== Macaca fascicularis mannose-1-phosphate guanylyltransferase (IP6K1) ==

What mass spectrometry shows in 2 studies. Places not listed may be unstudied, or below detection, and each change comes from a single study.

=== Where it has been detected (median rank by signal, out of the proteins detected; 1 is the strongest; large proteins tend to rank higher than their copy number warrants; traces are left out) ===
- spinal cord	#1600 of 5200 (1 study)
- cerebral cortex	#1900 of 5300 (1 study)

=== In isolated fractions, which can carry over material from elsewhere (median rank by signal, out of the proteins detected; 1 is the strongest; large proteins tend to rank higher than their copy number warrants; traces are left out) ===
- cerebral cortex, synaptosomes	#2000 of 7900 (1 study)